== SYT1 (Synaptotagmin-1), Homo sapiens ==

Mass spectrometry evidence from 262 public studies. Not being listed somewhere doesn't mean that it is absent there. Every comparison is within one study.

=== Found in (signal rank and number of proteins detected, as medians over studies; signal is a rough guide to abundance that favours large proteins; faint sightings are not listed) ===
temporal cortex | no. 54 of 4800 (2 studies, 50 to 57)
premotor cortex | no. 58 of 3700 (1 study)
cerebral cortex | no. 94 of 5500 (5 studies, 62 to 300)
frontal cortex | no. 86 of 3500 (6 studies, 59 to 220)
cerebellar cortex | no. 84 of 1500 (1 study)
olfactory bulb | no. 120 of 3000 (2 studies, 85 to 160)
dentate gyrus | no. 160 of 4900 (1 study)
cerebellum | no. 150 of 3700 (5 studies, 54 to 280)
dorsolateral prefrontal cortex | no. 140 of 2800 (1 study)
occipital cortex | no. 170 of 3800 (1 study)
hippocampus | no. 170 of 4100 (4 studies, 110 to 730)
temporal lobe | no. 180 of 3800 (1 study)
amygdala | no. 120 of 1700 (1 study)
white matter | no. 150 of 2500 (4 studies, 61 to 1400)
retina | no. 200 of 4100 (2 studies, 120 to 280)
parietal cortex | no. 210 of 3700 (1 study)
iPSC-derived cortical neurons | no. 260 of 5500 (2 studies, 98 to 410)
middle temporal gyrus | no. 200 of 3200 (1 study)
meninges | no. 190 of 2400 (1 study)
pheochromocytoma cells | no. 240 of 3600 (1 study)
brain | no. 260 of 4300 (6 studies, 78 to 720)
iPSC-derived dopaminergic neurons | no. 380 of 8800 (1 study)
sensorimotor cortex | no. 240 of 3200 (1 study)
motor cortex | no. 280 of 3000 (1 study)
prefrontal cortex | no. 210 of 1600 (3 studies, 96 to 230)
substantia nigra | no. 300 of 3200 (4 studies, 210 to 1300)
entorhinal cortex | no. 420 of 4800 (1 study)
paraganglioma | no. 420 of 3500 (1 study)
induced neurons | no. 580 of 5900 (5 studies, 160 to 730)
brainstem | no. 560 of 4000 (1 study)
iPSC-derived neural cells | no. 850 of 8300 (1 study)
iPSC-derived midbrain dopaminergic neurons | no. 790 of 6800 (2 studies, 600 to 990)
CA1 region of hippocampus | no. 740 of 5300 (1 study)
iPSC-derived neurons | no. 850 of 6600 (5 studies, 490 to 4600)
cortical organoids | no. 800 of 4900 (4 studies, 580 to 1400)
left atrium | no. 900 of 5300 (1 study)
perirhinal cortex | no. 910 of 4900 (1 study)
right atrium | no. 950 of 5300 (1 study)
neural retina | no. 380 of 810 (1 study)
D283 Med cells | no. 1300 of 9600 (1 study)
Mast97 cells | no. 1300 of 8700 (1 study)
MAST109 cells | no. 1300 of 8700 (1 study)
NBL-S cells | no. 880 of 3900 (1 study)
KCNR cells | no. 1300 of 8700 (1 study)
iPSC-derived neuronal cells | no. 1300 of 7600 (1 study)
NLF cells | no. 940 of 3600 (1 study)
pluripotent stem cell-derived neurons | no. 1000 of 4100 (1 study)
telencephalic organoids | no. 1400 of 5900 (1 study)
midbrain organoids | no. 1200 of 4400 (2 studies, 350 to 2000)
NB1 cells | no. 1700 of 8300 (2 studies, 610 to 2800)
double-positive cells | no. 1400 of 5800 (1 study)
cerebrospinal fluid | no. 690 of 1300 (2 studies, 340 to 1000)
SK-N-BE(2) cells | no. 1600 of 6600 (2 studies, 1500 to 1700)
glioblastoma | no. 1300 of 4300 (2 studies, 800 to 1800)
TT cells | no. 1800 of 8100 (1 study)
Ewing sarcoma cells | no. 1700 of 7300 (1 study)
BE(2)-C cells | no. 1500 of 5400 (2 studies, 1200 to 1900)
neurons | no. 1600 of 5800 (1 study)
left ventricle | no. 1600 of 5600 (2 studies, 740 to 2500)
cortical neurons | no. 1000 of 2200 (1 study)
cerebral organoids | no. 1700 of 6500 (6 studies, 840 to 2100)
brain organoids (Homo sapiens with Oropouche virus) | no. 1600 of 5200 (1 study)
high-grade glioma | no. 1300 of 3500 (2 studies, 1300 to 1400)
WaGa cells (Homo sapiens with Merkel cell polyomavirus) | no. 1500 of 4200 (1 study)
frontal lobe | no. 1300 of 3000 (1 study)
glioblastoma tumor | no. 1300 of 3100 (1 study)
COR-L24 cells | no. 2200 of 8500 (1 study)
SK-N-BE(2)-C cells | no. 1700 of 4700 (1 study)
IMR-32 cells | no. 1400 of 3200 (1 study)
Merkel cell carcinoma xenograft tumor (Homo sapiens with Mus musculus) | no. 2600 of 11000 (1 study)
A673 cells | no. 2000 of 5900 (2 studies, 1200 to 2700)
medulla oblongata | no. 1400 of 2900 (1 study)
Purkinje cells | no. 1500 of 3400 (1 study)
craniopharyngioma | no. 1600 of 3600 (1 study)
MKL-1 cells (Homo sapiens with Merkel cell polyomavirus) | no. 1700 of 3900 (1 study)
SK-N-BE(2) cells (Homo sapiens with Human alphaherpesvirus 3) | no. 2000 of 5600 (1 study)
temporal artery | no. 1800 of 4200 (1 study)
blastocyst | no. 2100 of 5800 (1 study)
SW620 cells | no. 2400 of 6800 (3 studies, 2100 to 2700)
embryonic stem cells | no. 2800 of 8000 (4 studies, 2400 to 3900)
SH-SY5Y cells | no. 2700 of 7500 (11 studies, middle half 2300 to 3100)
differentiated neural progenitor cells | no. 2500 of 5900 (1 study)
stem cell-derived cerebral organoids | no. 2500 of 5600 (1 study)
heart left ventricle | no. 2500 of 5500 (1 study)
adrenal gland | no. 2700 of 6300 (1 study)
SEM cells | no. 3000 of 8100 (1 study)
neural stem cells | no. 3300 of 8400 (2 studies, 2200 to 4300)
HCT116 cells | no. 2900 of 6500 (20 studies, middle half 2200 to 3800)
foreskin fibroblasts | no. 3500 of 9000 (1 study)
2-cell embryo | no. 2900 of 6100 (1 study)
embryoid bodies | no. 3700 of 9500 (1 study)
occipital artery | no. 2500 of 4200 (1 study)
PeTa cells | no. 2300 of 3700 (1 study)
hTERT RPE-1 cells | no. 3200 of 7100 (1 study)
induced pluripotent stem cells | no. 3400 of 7900 (9 studies, middle half 3000 to 4000)
LPS141 cells | no. 3200 of 6600 (1 study)
Huh7 cells | no. 3700 of 8500 (2 studies, 2800 to 4500)
medulloblastoma | no. 3500 of 7700 (2 studies, 2900 to 4100)
SW480 cells | no. 3500 of 7200 (4 studies, 2800 to 3700)
neural progenitor cells | no. 3400 of 6700 (2 studies, 2500 to 4400)
HD-MB03 cells | no. 2800 of 4300 (2 studies, 2300 to 3400)
A549 cells (Homo sapiens with Simian adenovirus Y25 with Severe acute respiratory syndrome coronavirus 2) | no. 3500 of 6400 (1 study)
diffuse intrinsic pontine glioma cells | no. 2800 of 4100 (1 study)
A549 cells | no. 3900 of 7700 (8 studies, middle half 3400 to 4200)
A549-ACE2 cells | no. 3500 of 6300 (1 study)
1BR3-hTERT cells | no. 3800 of 7400 (1 study)
A549-ACE2 cells (Homo sapiens with Severe acute respiratory syndrome coronavirus 2) | no. 3500 of 6300 (1 study)
thoracic aorta | no. 3700 of 6800 (1 study)
germinal vesicle oocytes | no. 3500 of 6000 (1 study)
MIA PaCa-2 cells | no. 3800 of 6900 (4 studies, 2300 to 5400)
medulloblastoma tumor | no. 4200 of 8300 (1 study)
Ewing sarcoma xenograft tumors (Homo sapiens with Mus musculus) | no. 3500 of 5600 (1 study)
MCF-7 cells | no. 4200 of 7400 (5 studies, 2700 to 5000)
iPSC-derived astrocytes (Homo sapiens with JC polyomavirus) | no. 4300 of 7600 (1 study)
colon cancer cells | no. 3900 of 6100 (1 study)
A549 cells (Homo sapiens with Influenza A virus) | no. 4800 of 8800 (2 studies, 4400 to 5200)
iPSC-derived astrocytes | no. 4400 of 6900 (3 studies, 4200 to 4500)
SU.86.86 cells | no. 4700 of 7900 (1 study)
N/TERT-1 keratinocytes | no. 4400 of 6900 (1 study)
placenta barrier model | no. 4500 of 7000 (1 study)
A375 cells | no. 5200 of 9000 (1 study)
retinal pigment epithelium | no. 4600 of 7100 (1 study)
dermal microvascular endothelial cells | no. 4400 of 6500 (1 study)
lung | no. 5200 of 8800 (1 study)
iPSC-derived cardiomyocytes | no. 5200 of 8600 (2 studies, 3700 to 6800)
OPM-2 cells | no. 5200 of 8100 (1 study)
IMR-90 cells | no. 5000 of 7500 (1 study)
brain endothelial cells | no. 5600 of 8500 (1 study)
NCI-H660 cells | no. 6300 of 9500 (1 study)

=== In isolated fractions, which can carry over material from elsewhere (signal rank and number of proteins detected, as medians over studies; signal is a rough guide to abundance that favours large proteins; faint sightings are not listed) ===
brain, extracellular vesicles | no. 18 of 2400 (2 studies, 7 to 28)
white matter, extracellular vesicles | no. 46 of 3500 (1 study)
cerebral cortex, synaptoneurosomes | no. 67 of 5400 (1 study)
middle frontal gyrus, membranes | no. 45 of 1700 (1 study)
angular gyrus, Sarkosyl-soluble fraction | no. 70 of 4000 (1 study)
prefrontal cortex, large extracellular vesicles | no. 49 of 1100 (1 study)
prefrontal cortex, small extracellular vesicles | no. 37 of 510 (1 study)
cerebral cortex, microvessels | no. 140 of 6100 (1 study)
frontal cortex, aggregate-depleted supernatant | no. 84 of 1500 (1 study)
PANC-1 cells, cell surface | no. 96 of 1400 (1 study)
MIA PaCa-2 cells, cell surface | no. 95 of 1300 (1 study)
brain, extracellular matrix | no. 110 of 1200 (1 study)
hippocampus, RIPA buffer extract | no. 210 of 4200 (1 study)
frontal cortex, high-speed pellet | no. 110 of 1100 (1 study)
BV-173 cells, cell surface | no. 190 of 2500 (1 study)
cerebral cortex, synaptosomes | no. 120 of 840 (1 study)
fetal cortex cerebroids, insoluble extracellular matrix fraction | no. 200 of 2500 (1 study)
SK-N-BE(2)-C cells, plasma membrane | no. 300 of 4900 (1 study)
retina, RIPA buffer extract | no. 310 of 4600 (1 study)
brain, sarkosyl-insoluble fraction | no. 240 of 2500 (1 study)
angular gyrus, sarkosyl-insoluble fraction | no. 470 of 7500 (1 study)
NBL-S cells, plasma membrane | no. 440 of 4800 (1 study)
iPSC-derived cortical neurons, insoluble fraction | no. 360 of 3200 (1 study)
KOPN-8 cells, cell surface | no. 320 of 2100 (1 study)
Brodmann area 39 cortex, sarkosyl-insoluble fraction | no. 240 of 1200 (1 study)
substantia nigra, neuromelanin granules | no. 320 of 1800 (1 study)
HCT116 cells, membranes | no. 460 of 3800 (1 study)
cingulate gyrus, sarkosyl-insoluble fraction | no. 250 of 1100 (1 study)
substantia nigra, synaptosomes | no. 250 of 1100 (1 study)
frontal cortex, extracellular matrix | no. 240 of 900 (1 study)
NB-EBC1 cells, plasma membrane | no. 600 of 5000 (1 study)
plasma cells, cell surface | no. 510 of 3500 (1 study)
brain microvessels, microvessels | no. 350 of 1600 (1 study)
frontal cortex, sarkosyl-insoluble fraction | no. 430 of 2100 (1 study)
fetal cortex cerebroids, cellular CHAPS-soluble fraction | no. 490 of 2700 (1 study)
HEK293T cells, extracellular vesicles | no. 500 of 2500 (1 study)
SH-SY5Y cells, plasma membrane | no. 700 of 4600 (1 study)
BEL-1 cells, cell surface | no. 510 of 2300 (1 study)
cerebral cortex, sarkosyl-insoluble fraction | no. 490 of 1800 (1 study)
fetal cortex cerebroids, soluble ECM fraction | no. 640 of 2800 (1 study)
neuroblastoma xenograft, plasma membrane | no. 790 of 4300 (1 study)
brain white matter, myelin | no. 860 of 4600 (1 study)
seminal plasma, extracellular vesicles | no. 670 of 2200 (1 study)
hippocampus, lysis buffer extract | no. 960 of 4300 (1 study)
NLF cells, plasma membrane | no. 1000 of 4300 (1 study)
spinal cord, synaptoneurosomes | no. 1200 of 5500 (1 study)
retina, lysis buffer extract | no. 1100 of 4400 (1 study)
A549 cells, late endosomes (Homo sapiens with Influenza A virus) | no. 1500 of 7200 (1 study)
NGP cells, plasma membrane | no. 1300 of 5500 (1 study)
A549 cells, early endosomes (Homo sapiens with Influenza A virus) | no. 1500 of 7400 (1 study)
IMR-5 cells, plasma membrane | no. 1200 of 4500 (1 study)

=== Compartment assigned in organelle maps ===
Golgi apparatus, including endosome and lysosome (UniProt gives cytoplasmic vesicle and secretory vesicle membrane) | HCC827 cells, MCF7 cells, U251 cells
plasma membrane (UniProt gives cytoplasmic vesicle and secretory vesicle membrane) | A549 cells

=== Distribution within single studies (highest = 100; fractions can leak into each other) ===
bone cancer cell lines 100, autonomic ganglia cancer cell lines 54, central nervous system cancer cell lines 31, prostate cancer cell lines 25, down to biliary tract cancer cell lines 7
MCF7 cells 100, BT-549 cells 84, LCC2 cells 66, HCC70 cells 28, down to HCC1569 cells 17
HCC1419 cells 100, MDA-MB-157 cells 98, MCF7 cells 77, T47D cells 45, down to BT-20 cells 23
BT-549 cells 100, SUM185PE cells 49, HCC1937 cells 40, MDA-MB-231 cells 28, down to MDA-MB-468 cells 16
cortical neurons 100
embryonic stem cells 100, embryoid bodies 37, foreskin fibroblasts 36
SEM cells cell surface 100, BV-173 cells cell surface 9, KOPN-8 cells cell surface 5, BEL-1 cells cell surface 2, down to EBV B lymphoblastoid cells cell surface 1
SEM cells 100, 697 cells 52, MHH-CALL-2 cells 46, Kasumi-2 cells 42, down to COG-LL-355h cells 10
TT cells 100, COR-L24 cells 68, SU.86.86 cells 13
SK-N-AS cells 100, HEK293T cells 18
HCT116 cells 100, RPE1 cells 39, U2OS cells 14, HEK293T cells 14

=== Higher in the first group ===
term vs second trimester gestation, in extracellular vesicles isolated from human amniotic fluid: 2.1-fold (n=6)
day 70 vs day 0 of differentiation, in human cerebral organoids derived from stem cells: 2.1-fold (n=4)
day 120 vs day 0 of differentiation, in human cerebral organoids derived from stem cells: 2.5-fold (n=4)
doxycycline-induced EWSR1-ERG knockdown vs untreated, in human CHLA-25 Ewing sarcoma cells with doxycycline-inducible EWSR1-ERG shRNA: 1.6-fold (n=3)
cortical organoids (IDMA medium) vs undifferentiated iPSCs, in 10-week cortical organoids differentiated from human induced pluripotent stem cells vs human induced pluripotent stem cells (UCLiOO017-A-1 line): 14-fold (n=3)
cortical organoids (BrainPhys medium) vs undifferentiated iPSCs, in 10-week cortical organoids differentiated from human induced pluripotent stem cells vs human induced pluripotent stem cells (UCLiOO017-A-1 line): 32-fold (n=3)
14 days of differentiation (PBS) vs undifferentiated, in human neural stem cells differentiated in culture for 14 days vs human neural stem cells in culture: 2.9-fold (n=3)
doxycycline-induced EWSR1-ERG knockdown vs untreated, in human EW-3 Ewing sarcoma cells with doxycycline-inducible EWSR1-ERG shRNA: 1.6-fold (n=3)
NUP58 hypomorphic mutant clones vs empty vector control, both early passage, in human HAP1 cells: 2.3-fold (n=3)
PHLDA1 silencing vs control shRNA, in human IMR-32 neuroblastoma cells stably transduced with shRNA lentivirus: 1.8-fold (n=5)
DMAG-17 (3 days) vs untreated, in proliferative early-passage human IMR90 lung fibroblasts: 1.7-fold (n=3)
serum starvation (0.01% FBS, 1 day) vs complete medium, in proliferative early-passage human IMR90 lung fibroblasts: 2.7-fold (n=3)
Ngn2-induced neurons (18 days) vs hiPSCs, in human hiPSC-derived Ngn2-induced neurons vs human hiPSCs: 53-fold (n=2)
9 days of differentiation vs undifferentiated iPSCs, in human iPSC-derived NGN2-induced glial-free excitatory neurons (igNeurons) differentiated from iPSCs: 30-fold (n=3)
day 15 vs day 9 of differentiation, in human iPSC-derived NGN2-induced glial-free excitatory neurons (igNeurons) differentiated from iPSCs: 1.5-fold (n=3)
day 40 neurons vs undifferentiated iPSCs, in human iPSC-derived NGN2-induced glial-free excitatory neurons (igNeurons) differentiated from iPSCs: 56-fold (n=3)
day 7 of neuronal induction vs undifferentiated iPSCs, in human iPSC-derived cells carrying doxycycline-inducible NGN2, cultured feeder-free: 12-fold (n=3)
day 14 of neuronal induction vs undifferentiated iPSCs, in human iPSC-derived cells carrying doxycycline-inducible NGN2, cultured feeder-free: 18-fold (n=3)
iPSC 201B7 vs parental dermal fibroblasts, in human induced pluripotent stem cells 201B7 vs human dermal fibroblasts HDF1388 in culture: quantified only in iPSC (n=3)
day 7 of neuronal differentiation vs undifferentiated iPSCs, in human KOLF2.1J iPSCs differentiated into neurons in culture: 9.3-fold (n=5)
day 10 of neuronal differentiation vs undifferentiated iPSCs, in human KOLF2.1J iPSCs differentiated into neurons in culture: 17-fold (n=5)
day 14 of neuronal differentiation vs undifferentiated iPSCs, in human KOLF2.1J iPSCs differentiated into neurons in culture: 26-fold (n=5)
day 21 of neuronal differentiation vs undifferentiated iPSCs, in human KOLF2.1J iPSCs differentiated into neurons in culture: 27-fold (n=5)
day 28 of neuronal differentiation vs undifferentiated iPSCs, in human KOLF2.1J iPSCs differentiated into neurons in culture: 29-fold (n=5)
day 5 vs day 0 of doxycycline-induced NGN3 differentiation, in human NGN3-inducible iPSC-derived neurons (NGN3m line) differentiated in culture: 4.8-fold (n=3)
day 5 vs day 3 of doxycycline-induced NGN3 differentiation, in human NGN3-inducible iPSC-derived neurons (NGN3m line) differentiated in culture: 4.2-fold (n=3)
erdafitinib-resistant vs parental, in human JMSU1 bladder cancer cells: 2.1-fold (n=3)
triciribine (24 h) vs DMSO (24 h), in human KASUMI-2 acute lymphoblastic leukemia cells: 1.5-fold (n=4)
day 15 of differentiation vs day 0, wild type, in human LUHMES cells differentiated towards neurons in culture: quantified only in WT day 15 (n=3)
squamous cell carcinoma vs adenocarcinoma, in early-stage non-small cell lung cancer tumours: 1.4-fold (n=32)
large cell neuroendocrine carcinoma vs adenocarcinoma, in early-stage non-small cell lung cancer tumours: 2.2-fold (n=10)
A-83-01 vs no inhibitor, both with TGFb, in human LX2 hepatic stellate cells: 1.7-fold (n=3)
TGF-β1 vs untreated, in human LX-2 hepatic stellate cell line lysates: 1.6-fold (n=6)
long-term estrogen-deprived (LTED) vs parental, both serum-starved and unstimulated, in human MCF7 breast cancer cells: 1.8-fold (n=3)
long-term estrogen-deprived (LTED) cells in their own estrogen-free medium vs parental cells in normal medium, in human MCF7 breast cancer cells: 2.8-fold (n=3)
palbociclib (7 days) vs DMSO, in serum-containing medium, in human MDA-MB-231 breast cancer cells: 4.7-fold (n=2)
palbociclib (7 days) vs DMSO, serum-free medium for the last 24 h, in human MDA-MB-231 breast cancer cells: 3.4-fold (n=3)
differentiation time point 10 vs time point 1, in human iPSC-derived patterned motor neurons: 4.6-fold (n=2)
RMC-7977 (168 h) vs DMSO, in human PANC-1 pancreatic cancer cells: 2.3-fold (n=3)
compound T (48 h) vs DMSO, in human PC3 cells: 4.7-fold (n=3)
doxycycline-induced EWSR1-FLI1 knockdown vs untreated, in human RD-ES Ewing sarcoma cells with doxycycline-inducible EWSR1-FLI1 shRNA: 1.8-fold (n=3)
day 3 vs day 0 of neuronal induction, 2D culture, in human ReNcell neural stem cells differentiated into neurons: 1.7-fold (n=2)
day 8 vs day 0 of neuronal induction, 2D culture, in human ReNcell neural stem cells differentiated into neurons: 2.2-fold (n=2)
day 18 vs day 0 of neuronal induction, 2D culture, in human ReNcell neural stem cells differentiated into neurons: 2.4-fold (n=2)
day 8 vs day 0 of neuronal induction, 3D culture, in human ReNcell neural stem cells differentiated into neurons: 1.5-fold (n=2)
day 18 vs day 0 of neuronal induction, 3D culture, in human ReNcell neural stem cells differentiated into neurons: 1.5-fold (n=2)
48 h after enzymatic dissociation vs undissociated monolayer, in human induced pluripotent stem cell-derived retinal pigment epithelium monolayers: 1.3-fold (n=3)
retinoic acid in 10% FBS for 6 days vs undifferentiated, in human SH-SY5Y neuroblastoma cells: 1.8-fold (n=3)
retinoic acid then retinoic acid plus TPA in 10% FBS for 6 days vs undifferentiated, in human SH-SY5Y neuroblastoma cells: 2.5-fold (n=3)
retinoic acid in 3% FBS for 6 days vs undifferentiated, in human SH-SY5Y neuroblastoma cells: 2.8-fold (n=3)
retinoic acid then retinoic acid plus TPA in 3% FBS for 6 days vs undifferentiated, in human SH-SY5Y neuroblastoma cells: 2.4-fold (n=3)
SW620 vs SW480 cells, in human SW620 colorectal adenocarcinoma cells vs human SW480 colorectal adenocarcinoma cells: 1.7-fold (n=3)
day 60 vs day 40, in intact dorsal forebrain-enriched telencephalic organoids grown from human H9 embryonic stem cells: 1.7-fold (n=3)
day 90 vs day 60, in intact dorsal forebrain-enriched telencephalic organoids grown from human H9 embryonic stem cells: 1.3-fold (n=3)
TA shRNA knockdown vs no knockdown, both with doxycycline for 9 days, in human WaGa Merkel cell carcinoma cells: 1.7-fold (n=3)
TA shRNA knockdown vs wild type (10 days), in human WaGa Merkel cell carcinoma cells: 1.6-fold (n=3)

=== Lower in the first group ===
riboflavin-deficient vs 1 µM riboflavin medium, 144 h, in human A375 melanoma cells: 1.8-fold (n=5)
doxycycline-induced EWSR1-FLI1 knockdown vs untreated, in human A673 Ewing sarcoma cells with doxycycline-inducible EWSR1-FLI1 shRNA: 2.1-fold (n=3)
development group (neonates and infants) vs children and adults, in brain microvessels isolated from post-mortem human cortex: 2.2-fold (n=10)
embryoid body differentiation vs undifferentiated stem cells, in embryoid bodies differentiated from human H9 embryonic stem cells vs human H9 embryonic stem cells: 1.3-fold (n=3)
embryoid body differentiation vs undifferentiated stem cells, in embryoid bodies differentiated from human HS980 embryonic stem cells vs human HS980 embryonic stem cells: 2.7-fold (n=3)
TGFB1 (10 ng/mL, 48 h) vs untreated, in human HCCLM3 hepatocellular carcinoma cells: 1.7-fold (n=3)
BRG1 knockout after 8 months vs early time point, in human HCT116 colorectal cancer cells: 2.3-fold (n=2)
non-peripartum cardiomyopathy vs healthy donors, in left ventricular myocardium of adult women: 1.7-fold (n=4)
chronic heat stress 39 °C for 1 day vs 37 °C, wild type, in human HEK293T cells: 1.5-fold (n=3)
TSPAN2 overexpression vs CD63 overexpression, in extracellular vesicles from human HEK-293T cells: 1.7-fold (n=3)
miR-34a vs negative control siRNA, in human HEK293T cells: 2.1-fold (n=5)
abasic-modified miR-34a vs negative control siRNA, in human HEK293T cells: 2.1-fold (n=5)
LYSET knockout vs wild type, in lysosomes purified from human HEK293T cells: 5.4-fold (n=3)
MARCHF6 knockout vs non-targeting control, in human HEK293T cells: 1.4-fold (n=3)
induced hepatocytes vs iPSCs, both control, in induced hepatocytes differentiated from human iPSCs in culture vs human induced pluripotent stem cells: quantified only in iPSC control (n=5)
day 1 vs day 0 of neuronal differentiation, in H9 human embryonic stem cells differentiating into induced neurons by NGN2 induction: 2.4-fold (n=2)
day 2 vs day 0 of neuronal differentiation, in H9 human embryonic stem cells differentiating into induced neurons by NGN2 induction: 2.3-fold (n=2)
day 4 vs day 0 of neuronal differentiation, in H9 human embryonic stem cells differentiating into induced neurons by NGN2 induction: 2-fold (n=2)
day 6 vs day 0 of neuronal differentiation, in H9 human embryonic stem cells differentiating into induced neurons by NGN2 induction: 1.4-fold (n=2)
day 8 vs day 0 of neuronal differentiation, in H9 human embryonic stem cells differentiating into induced neurons by NGN2 induction: 1.7-fold (n=2)
day 60 vs day 5 of maturation, wild type, in human iPSC-derived cardiomyocytes: quantified only in WT day 5 (n=3)
passage 0 vs day 17 of differentiation, in human induced pluripotent stem cells differentiated into keratinocytes in culture: 1.9-fold (n=5)
day 1 vs day 0 of doxycycline-induced NGN3 differentiation, in human NGN3-inducible iPSC-derived neurons (NGN3m line) differentiated in culture: 1.8-fold (n=3)
differentiation day 1 (24 h) vs proliferating myoblasts (day -1), in immortalized human KM155C25 skeletal muscle satellite cells: 1.4-fold (n=3)
doxycycline-induced EWSR1-FLI1 knockdown vs untreated, in human POE Ewing sarcoma cells with doxycycline-inducible EWSR1-FLI1 shRNA: 1.9-fold (n=3)
aged vs young, no neurological disease, in prefrontal cortex grey matter (Brodmann area 9) of adult men: 1.7-fold (n=12)
CTCF degradation by IAA (12 h) vs untreated, in human SEM B-cell acute lymphoblastic leukemia cells carrying an auxin-inducible degron on CTCF: 1.4-fold (n=3)
CTCF degradation by IAA (24 h) vs untreated, in human SEM B-cell acute lymphoblastic leukemia cells carrying an auxin-inducible degron on CTCF: 1.7-fold (n=3)
CTCF degradation by IAA (48 h) vs untreated, in human SEM B-cell acute lymphoblastic leukemia cells carrying an auxin-inducible degron on CTCF: 1.4-fold (n=3)
FT671 vs DMSO, undifferentiated, in human SH-SY5Y neuroblastoma cells: 2.5-fold (n=3)
doxycycline-induced EWSR1-FLI1 knockdown vs untreated, in human TC-32 Ewing sarcoma cells with doxycycline-inducible EWSR1-FLI1 shRNA: 1.5-fold (n=3)
semantic dementia vs non-demented controls, in laser-microdissected grey matter of temporal cortex from human post-mortem brain: 1.5-fold (n=22)
MS chronic inactive lesion vs control white matter, in laser-microdissected formalin-fixed post-mortem human brain tissue: 10-fold (n=3)

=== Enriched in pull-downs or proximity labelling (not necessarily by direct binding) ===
N-terminally FLAG-HA-tagged FAM98A pull-down vs parental cells without construct, in anti-FLAG pull-downs from human HEK Flp-In T-REx 293 cells: 2.8-fold (n=3)
N-terminally FLAG-HA-tagged FAM98B pull-down vs parental cells without construct, in anti-FLAG pull-downs from human HEK Flp-In T-REx 293 cells: 2.5-fold (n=3)
C-terminally FLAG-HA-tagged FAM98B pull-down vs parental cells without construct, in anti-FLAG pull-downs from human HEK Flp-In T-REx 293 cells: 2.1-fold (n=3)

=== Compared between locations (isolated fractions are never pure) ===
density fraction 8 vs fraction 1, in extracellular vesicles isolated by density gradient from postmortem brain tissue of individuals with Alzheimer's disease: 2.5-fold lower (n=5)
isolated cerebral vessels vs bulk cortical tissue, in cortical brain tissue of healthy adult humans: 6.7-fold lower (n=4)
foreskin fibroblasts vs H9 embryonic stem cells, in Homo sapiens: 1.4-fold lower (n=3)
foreskin fibroblasts vs HS980 embryonic stem cells, in Homo sapiens: 2.7-fold lower (n=3)
hiPS cells vs HEK293 cells, both carrying inducible KRAB-dCas9, in Homo sapiens: 68-fold higher (n=3)
neurites vs somata, wild-type ZNF804A, in Homo sapiens iPSC-derived cortical neurons: 2.9-fold higher (n=5)
nucleus vs cytosol, in human neural stem cells: 1.6-fold higher (n=4)
hSYN1::dTomato+ neurons vs SOX2::EGFP+ progenitors at day 40, in Homo sapiens: 1.7-fold higher (n=3)
hSYN1::dTomato+ neurons vs SOX2::EGFP+ progenitors at day 60, in Homo sapiens: 2.5-fold higher (n=3)
hSYN1::dTomato+ neurons vs SOX2::EGFP+ progenitors at day 90, in Homo sapiens: 1.4-fold higher (n=3)
hSYN1::dTomato+ neurons vs SOX2::EGFP+ progenitors at day 120, in Homo sapiens: 1.5-fold higher (n=3)
small extracellular vesicles vs cell lysate, in human SW620 colorectal cancer cells: quantified only in SW620 sEV (n=3)
white matter vs cortex in control brain, in laser-microdissected formalin-fixed post-mortem human brain tissue: 23-fold lower (n=3)